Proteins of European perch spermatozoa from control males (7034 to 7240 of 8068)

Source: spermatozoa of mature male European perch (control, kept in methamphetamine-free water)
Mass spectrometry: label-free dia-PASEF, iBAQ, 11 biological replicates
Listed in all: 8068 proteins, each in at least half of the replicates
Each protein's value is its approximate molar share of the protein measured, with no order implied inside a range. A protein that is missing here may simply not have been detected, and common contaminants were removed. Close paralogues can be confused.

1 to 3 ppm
EPR50_G00008050 (HMG box domain-containing protein) [A0A484DQ42]; EPR50_G00009630 (G-patch domain-containing protein) [A0A484DPZ8]; EPR50_G00010360 (Calx-beta domain-containing protein) [A0A484DJZ8]; EPR50_G00017070 (Smr domain-containing protein) [A0A484DKY8]; EPR50_G00017220 (RNA-binding protein 47) [A0A484DMF1]; EPR50_G00022920 (Nucleolar pre-ribosomal-associated protein 1) [A0A484DHG2]; EPR50_G00024470 (Synaptotagmin-like protein 2) [A0A484DHY5]; EPR50_G00024890 (Rho guanine nucleotide exchange factor 26) [A0A484DH50]; EPR50_G00025770 (Double-strand break repair protein) [A0A484DI70]; EPR50_G00039260 (VWFA domain-containing protein) [A0A484DHQ1]; EPR50_G00041020 (Timeless N-terminal domain-containing protein) [A0A484DFR2]; EPR50_G00042470 (Uncharacterized protein) [A0A484DG01]; EPR50_G00046120 (Palmitoyltransferase) [A0A484D9X2]; EPR50_G00046310 (Methylcytosine dioxygenase TET) [A0A484DB40]; EPR50_G00047310 (PH domain-containing protein) [A0A484DAS4].
EPR50_G00047550 (Crumbs cell polarity complex component 2b) [A0A484DBG4]; EPR50_G00055670 (G8 domain-containing protein) [A0A484DCT5]; EPR50_G00058770 (Collagen alpha-6(VI) chain) [A0A484D7V9]; EPR50_G00061920 (SAM domain-containing protein) [A0A484D8A3]; EPR50_G00074750 (glutamine--tRNA ligase) [A0A484D4X1]; EPR50_G00077320 (Gelatinase B) [A0A484D5Y7]; EPR50_G00079200 (Zinc finger piccolo-type domain-containing protein) [A0A484D6E6]; EPR50_G00080460 (SRCR domain-containing protein) [A0A484D7C3]; EPR50_G00081540 (Fibronectin type-III domain-containing protein) [A0A484D718]; EPR50_G00082810 (PH domain-containing protein) [A0A484D325]; EPR50_G00086970 (Uncharacterized protein) [A0A484D2G1]; EPR50_G00089430 (protein-tyrosine-phosphatase) [A0A484D369]; EPR50_G00089770 (PPM-type phosphatase domain-containing protein) [A0A484D350]; EPR50_G00090610 (Laminin G domain-containing protein) [A0A484D3H2]; EPR50_G00092220 (VPS9 domain-containing protein) [A0A484D412].
EPR50_G00094150 (Helicase ATP-binding domain-containing protein) [A0A484CYL6]; EPR50_G00096860 (Tight junction protein 3) [A0A484D0T0]; EPR50_G00097310 (Myosin motor domain-containing protein) [A0A484CZH2]; EPR50_G00097990 (Torsin-1A-interacting protein 1/2 AAA+ activator domain-containing protein) [A0A484CZP5]; EPR50_G00098010 (Olfactomedin-like domain-containing protein) [A0A484CZM7]; EPR50_G00098270 (Groucho/TLE N-terminal Q-rich domain-containing protein) [A0A484CZN9]; EPR50_G00098700 (Epidermal growth factor receptor substrate 15) [A0A484CZV7]; EPR50_G00100090 (LisH domain-containing protein ARMC9) [A0A484D022]; EPR50_G00106320 (BCL-6 corepressor PCGF1 binding domain-containing protein) [A0A484CWZ1]; EPR50_G00109540 (Tudor domain-containing protein) [A0A484CXT6]; EPR50_G00109660 (FAM193 C-terminal domain-containing protein) [A0A484CYM0]; EPR50_G00110540 (Winged helix Storkhead-box1 domain-containing protein) [A0A484CYW2]; EPR50_G00114840 (THAP-type domain-containing protein) [A0A484CSH4]; EPR50_G00117660 (Multidrug resistance-associated protein 4) [A0A484CVJ9]; EPR50_G00121620 (Integrin beta) [A0A484CWF5].
EPR50_G00124260 (HP domain-containing protein) [A0A484CTH2]; EPR50_G00124580 (RHD domain-containing protein) [A0A484CQE7]; EPR50_G00130350 (RING-type domain-containing protein) [A0A484CRA6]; EPR50_G00136660 (non-specific serine/threonine protein kinase) [A0A484CSA2]; EPR50_G00146870 (Beta/gamma crystallin Greek key domain-containing protein) [A0A484CPJ3]; EPR50_G00147100 (Histone-lysine N-methyltransferase) [A0A484CPC2]; EPR50_G00149310 (SMB domain-containing protein) [A0A484CL40]; EPR50_G00153480 (C2H2-type domain-containing protein) [A0A484CGJ6]; EPR50_G00153730 (non-specific serine/threonine protein kinase) [A0A484CFL9]; EPR50_G00158970 (Suppressor of forked domain-containing protein) [A0A484CH34]; EPR50_G00164160 (NACHT, LRR and PYD domains-containing protein 12-like) [A0A484CJ43]; EPR50_G00166780 (Voltage-dependent N-type calcium channel subunit alpha) [A0A484CJ07]; EPR50_G00171490 (non-specific serine/threonine protein kinase) [A0A484CEP4]; EPR50_G00172120 (Coiled-coil domain-containing protein 62) [A0A484CKF3]; EPR50_G00174960 (Condensin-2 complex subunit D3) [A0A484CAK8].
EPR50_G00175620 (UBC core domain-containing protein) [A0A484CGF5]; EPR50_G00180120 (Ecdysoneless homolog (Drosophila)) [A0A484CHX1]; EPR50_G00181690 (C2H2-type domain-containing protein) [A0A484CIB8]; EPR50_G00182130 (Spectrin beta chain) [A0A484CCR1]; EPR50_G00183250 (Heparinase II N-terminal domain-containing protein) [A0A484C8A0]; EPR50_G00183410 (DNA polymerase zeta catalytic subunit) [A0A484C7Z8]; EPR50_G00188710 (Calponin-homology (CH) domain-containing protein) [A0A484C972]; EPR50_G00190300 (Uncharacterized protein) [A0A484CFH2]; EPR50_G00191870 (5-3 exoribonuclease) [A0A484CA57]; EPR50_G00194850 (Matrin-type domain-containing protein) [A0A484CBT4]; EPR50_G00198010 (UDENN domain-containing protein) [A0A484C795]; EPR50_G00199290 (RAS guanyl-releasing protein 2) [A0A484CDP6]; EPR50_G00200490 (B30.2/SPRY domain-containing protein) [A0A484C902]; EPR50_G00203420 (non-specific serine/threonine protein kinase) [A0A484CAR1]; EPR50_G00206790 (EF-hand domain-containing protein) [A0A484CBE7].
EPR50_G00209220 (Kinesin light chain) [A0A484C638]; EPR50_G00210800 (Granulins domain-containing protein) [A0A484C9R5]; EPR50_G00213540 (J domain-containing protein) [A0A484C228]; EPR50_G00218190 (HTH OST-type domain-containing protein) [A0A484C3U0]; EPR50_G00218240 (PH domain-containing protein) [A0A484CBA9]; EPR50_G00218510 (C2H2-type domain-containing protein) [A0A484C9P4]; EPR50_G00222250 (Adenosine deaminase RNA specific B2 (inactive)) [A0A484C4X5]; EPR50_G00225340 (MI domain-containing protein) [A0A484C1I6]; EPR50_G00228890 (PHD-type domain-containing protein) [A0A484C4D1]; EPR50_G00229920 (Uncharacterized protein) [A0A484BZ09]; EPR50_G00233160 (Fibronectin type-III domain-containing protein) [A0A484BZU2]; EPR50_G00236650 (Thioredoxin domain-containing protein) [A0A484BYW3]; EPR50_G00237920 (NADH-ubiquinone oxidoreductase 75 kDa subunit, mitochondrial) [A0A484BYD3]; EPR50_G00239230 (HECT-type E3 ubiquitin transferase) [A0A484BZA0]; PFLUV_G00000290 (Stabilin-2) [A0A6A5EX48].
PFLUV_G00002860 (Slit homolog 1b (Drosophila)) [A0A6A5FRF0]; PFLUV_G00011480 (Sorbin and SH3 domain-containing protein 2) [A0A6A5FRZ2]; PFLUV_G00024940 (non-specific serine/threonine protein kinase) [A0A6A5FP74]; PFLUV_G00026730 (GLTSCR protein conserved domain-containing protein) [A0A6A5FRC8]; PFLUV_G00030010 (Sema domain-containing protein) [A0A6A5FLL5]; PFLUV_G00030640 (MBD domain-containing protein) [A0A6A5ET33]; PFLUV_G00030840 (KAP NTPase domain-containing protein) [A0A6A5FLR0]; PFLUV_G00031680 (Stereocilin LRR domain-containing protein) [A0A6A5ETC2]; PFLUV_G00036680 (HECT domain-containing protein) [A0A6A5FFV0]; PFLUV_G00043230 (Sodium channel protein) [A0A6A5FJQ3]; PFLUV_G00046060 (Glycerate kinase) [A0A6A5FPE5]; PFLUV_G00049040 (Stabilin-1) [A0A6A5ES68]; PFLUV_G00049420 (FAM65 N-terminal domain-containing protein) [A0A6A5FKS1]; PFLUV_G00049450 (Podocalyxin-like protein 2) [A0A6A5ERR2]; PFLUV_G00050740 (Ig-like domain-containing protein) [A0A6A5FDM5].
PFLUV_G00055230 (Uncharacterized protein) [A0A6A5ELI2]; PFLUV_G00059800 (SAM domain-containing protein) [A0A6A5FFG1]; PFLUV_G00060320 (C2H2-type domain-containing protein) [A0A6A5FA69]; PFLUV_G00062470 (Tensin-2-like) [A0A6A5FAK6]; PFLUV_G00063570 (Coiled-coil domain-containing protein 22) [A0A6A5FK61]; PFLUV_G00063900 (Histone deacetylase domain-containing protein) [A0A6A5FN84]; PFLUV_G00064900 (Integrase catalytic domain-containing protein) [A0A6A5F2F2]; PFLUV_G00070010 (BTB domain-containing protein) [A0A6A5F3D0]; PFLUV_G00071140 (RRM domain-containing protein) [A0A6A5FC11]; PFLUV_G00071800 (C2 DOCK-type domain-containing protein) [A0A6A5F6Y3]; PFLUV_G00071830 (SSD domain-containing protein) [A0A6A5FH66]; PFLUV_G00072180 (PLAT domain-containing protein) [A0A6A5EJ39]; PFLUV_G00072350 (RAVE complex protein Rav1 C-terminal domain-containing protein) [A0A6A5FHA1]; PFLUV_G00072750 (Letm1 RBD domain-containing protein) [A0A6A5FKH0]; PFLUV_G00073240 (Laminin G domain-containing protein) [A0A6A5F7A3].
PFLUV_G00073370 (RNA uridylyltransferase) [A0A6A5FHG9]; PFLUV_G00073560 (Acetoacetyl-CoA synthetase) [A0A6A5EJG5]; PFLUV_G00075760 (Synphilin-1 alpha-Synuclein-binding domain-containing protein) [A0A6A5FDB3]; PFLUV_G00076270 (KANL3/Tex30 alpha/beta hydrolase-like domain-containing protein) [A0A6A5F4N4]; PFLUV_G00078410 (E3 ubiquitin-protein ligase UBR5) [A0A6A5EDX1]; PFLUV_G00081920 (T-box domain-containing protein) [A0A6A5F6U8]; PFLUV_G00082930 (C2H2-type domain-containing protein) [A0A6A5FDM7]; PFLUV_G00084230 ([histone H3]-lysine(36) N-trimethyltransferase) [A0A6A5FDY1]; PFLUV_G00085060 (Phospholipid-transporting ATPase) [A0A6A5FDY9]; PFLUV_G00085610 (Histone-lysine N-methyltransferase) [A0A6A5F7T0]; PFLUV_G00086360 (SH3 domain-containing protein) [A0A6A5FEE8]; PFLUV_G00087380 (DH domain-containing protein) [A0A6A5FBS7]; PFLUV_G00089800 (von Willebrand factor D and EGF domain-containing protein) [A0A6A5FIJ5]; PFLUV_G00091200 (VWFA domain-containing protein) [A0A6A5F907]; PFLUV_G00097560 (Uncharacterized protein) [A0A6A5EX18].
PFLUV_G00100890 (Alpha-mannosidase) [A0A6A5EY09]; PFLUV_G00101840 (Poly [ADP-ribose] polymerase) [A0A6A5F5T8]; PFLUV_G00102050 (RNA polymerase II assembly factor Rtp1 C-terminal domain-containing protein) [A0A6A5F5V3]; PFLUV_G00107860 (Tyrosine-protein kinase) [A0A6A5ETV4]; PFLUV_G00108060 (Hemicentin-1) [A0A6A5ETX0]; PFLUV_G00109560 (Cation-transporting P-type ATPase N-terminal domain-containing protein) [A0A6A5F292]; PFLUV_G00127790 (NACHT domain-containing protein) [A0A6A5EWA2]; PFLUV_G00130220 (PH domain-containing protein) [A0A6A5EQK5]; PFLUV_G00130690 (Solute carrier family 12 member 7a) [A0A6A5EVZ7]; PFLUV_G00134270 (MAM domain-containing protein) [A0A6A5E4W6]; PFLUV_G00136160 (Eukaryotic translation initiation factor 4 gamma 1-like) [A0A6A5F4F0]; PFLUV_G00136910 (VWFA domain-containing protein) [A0A6A5EP77]; PFLUV_G00138810 (TROVE domain-containing protein) [A0A6A5F5Z3]; PFLUV_G00141660 (GPI inositol-deacylase) [A0A6A5E230]; PFLUV_G00143720 (BRCT domain-containing protein) [A0A6A5E2F1].
PFLUV_G00144460 (Anion exchange protein) [A0A6A5F1L9]; PFLUV_G00147940 (Orc1-like AAA ATPase domain-containing protein) [A0A6A5EKN4]; PFLUV_G00148440 (Chromo domain-containing protein) [A0A6A5F2E9]; PFLUV_G00148450 (THAP-type domain-containing protein) [A0A6A5F3I9]; PFLUV_G00149590 (Armadillo repeat-containing protein 8) [A0A6A5F2M6]; PFLUV_G00153140 (Homeobox domain-containing protein) [A0A6A5F2I0]; PFLUV_G00158910 (Uncharacterized protein) [A0A6A5ELQ8]; PFLUV_G00165570 (tRNA (uracil-O(2)-)-methyltransferase) [A0A6A5EIA9]; PFLUV_G00167280 (Ig-like domain-containing protein) [A0A6A5EPG0]; PFLUV_G00167770 (FACT complex subunit) [A0A6A5F1E0]; PFLUV_G00168440 (Matrin-type domain-containing protein) [A0A6A5EXH9]; PFLUV_G00173120 (ZP domain-containing protein) [A0A6A5ET00]; PFLUV_G00175410 (Ion transport domain-containing protein) [A0A6A5EUS4]; PFLUV_G00179240 ([histone H3]-lysine(27) N-trimethyltransferase) [A0A6A5EAR4]; PFLUV_G00179460 (RNA helicase) [A0A6A5ELB0].
PFLUV_G00184370 (IF rod domain-containing protein) [A0A6A5EVU5]; PFLUV_G00186690 (Uncharacterized protein) [A0A6A5EIG5]; PFLUV_G00188380 (Neural cell adhesion molecule 1a) [A0A6A5DV66]; PFLUV_G00193030 (non-specific serine/threonine protein kinase) [A0A6A5EIE3]; PFLUV_G00193240 (Guanylate cyclase) [A0A6A5EK18]; PFLUV_G00194340 (Carboxylesterase type B domain-containing protein) [A0A6A5DVF3]; PFLUV_G00194360 ([histone H3]-trimethyl-L-lysine(27) demethylase) [A0A6A5EKC7]; PFLUV_G00195100 (CWF21 domain-containing protein) [A0A6A5DW90]; PFLUV_G00195340 (Mediator of RNA polymerase II transcription subunit 13) [A0A6A5ET92]; PFLUV_G00198570 (PUM-HD domain-containing protein) [A0A6A5EMW2]; PFLUV_G00203020 (Macrophage mannose receptor 1-like) [A0A6A5E574]; PFLUV_G00205320 (Uncharacterized protein) [A0A6A5EHT6]; PFLUV_G00208900 (Kinesin motor domain-containing protein) [A0A6A5EQB4]; PFLUV_G00218130 (Myosin heavy chain 6) [A0A6A5E3R4]; PFLUV_G00221120 (Serine/threonine-protein phosphatase 4 regulatory subunit 3-like central domain-containing protein) [A0A6A5DZF2].
PFLUV_G00224360 (FERM domain-containing protein) [A0A6A5EBW0]; PFLUV_G00227270 (Regulating synaptic membrane exocytosis protein 1-like) [A0A6A5E680]; PFLUV_G00227710 (ZSWIM4-8 C-terminal domain-containing protein) [A0A6A5ECV4]; PFLUV_G00227870 (Heat shock 70 kDa protein 12A) [A0A6A5EQ34]; PFLUV_G00230890 (Pleckstrin homology domain-containing family H member 1) [A0A6A5E2K8]; PFLUV_G00231170 (non-specific serine/threonine protein kinase) [A0A6A5DXW4]; PFLUV_G00234650 (Ryanodine receptor 3) [A0A6A5E9L6]; PFLUV_G00234670 (FH2 domain-containing protein) [A0A6A5DR46]; PFLUV_G00235010 (TOG domain-containing protein) [A0A6A5E7F9]; PFLUV_G00235410 (Connector enhancer of kinase suppressor of ras 3) [A0A6A5DR69]; PFLUV_G00236240 (Tetratricopeptide repeat protein 7 N-terminal domain-containing protein) [A0A6A5DYU7]; PFLUV_G00239020 (Rho-GAP domain-containing protein) [A0A6A5EBR7]; PFLUV_G00242510 (DNA-directed RNA polymerase subunit) [A0A6A5DPZ6]; PFLUV_G00245150 (KATNIP domain-containing protein) [A0A6A5DQ74]; PFLUV_G00247810 (Integrin beta) [A0A6A5E6H2].
PFLUV_G00247980 (ABC-type glutathione-S-conjugate transporter) [A0A6A5DQD5]; PFLUV_G00248160 (Myosin tail domain-containing protein) [A0A6A5DQ17]; PFLUV_G00248770 (Ryanodine receptor 2) [A0A6A5E6P7]; PFLUV_G00250800 (Glycogen debranching enzyme) [A0A6A5E9L5]; PFLUV_G00253210 (Serine/threonine-protein kinase receptor) [A0A6A5DV54]; PFLUV_G00255870 (DH domain-containing protein) [A0A6A5DVG1]; PFLUV_G00256730 (Discs, large (Drosophila) homolog-associated protein 1b) [A0A6A5EGQ5]; PFLUV_G00257450 (Anion exchange protein) [A0A6A5EGX4]; PFLUV_G00258970 (non-specific serine/threonine protein kinase) [A0A6A5EB71]; PFLUV_G00262720 (MRH domain-containing protein) [A0A6A5E2I5]; PFLUV_G00272880 (Ig-like domain-containing protein) [A0A6A5EDA8]; PFLUV_G00276880 (Adenosine deaminase RNA specific B1a) [A0A6A5E7J1].